UBA1 (Ubiquitin like modifier activating enzyme 1), Chlorocebus sabaeus

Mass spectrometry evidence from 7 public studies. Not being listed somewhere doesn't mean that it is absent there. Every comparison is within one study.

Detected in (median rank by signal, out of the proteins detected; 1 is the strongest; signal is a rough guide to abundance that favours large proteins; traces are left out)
* Vero E6 cells (Chlorocebus sabaeus with Severe acute respiratory syndrome coronavirus 2)	no. 150 of 2900 (6 studies, 100 to 250)
* COS-7 cells	no. 250 of 7900 (1 study)
* Vero E6 cells	no. 240 of 5100 (2 studies, 210 to 280)